# Sus scrofa Uncharacterized protein (SH3BP1)

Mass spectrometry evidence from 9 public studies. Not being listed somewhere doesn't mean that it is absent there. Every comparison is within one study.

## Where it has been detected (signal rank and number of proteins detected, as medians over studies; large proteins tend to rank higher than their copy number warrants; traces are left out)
  airway leukocytes: no. 720 of 2400 (1 study)
  peripheral blood mononuclear cells: no. 1000 of 2800 (1 study)
  pancreatic ductal organoids: no. 1800 of 8300 (1 study)
  anterior pituitary cells: no. 1700 of 6400 (1 study)
  jejunum: no. 1300 of 3500 (1 study)
  ileum: no. 1300 of 3300 (1 study)
  cecum: no. 1500 of 3500 (1 study)
  proximal colon: no. 1800 of 3500 (1 study)
  lung lower lobe: no. 1800 of 3200 (1 study)
  duodenum: no. 1800 of 3500 (1 study)
  lung: no. 2400 of 4600 (1 study)
  lung upper lobe: no. 2000 of 2900 (1 study)
  lung: no. 3400 of 6100 (1 study)
  endometrium: no. 3300 of 5100 (1 study)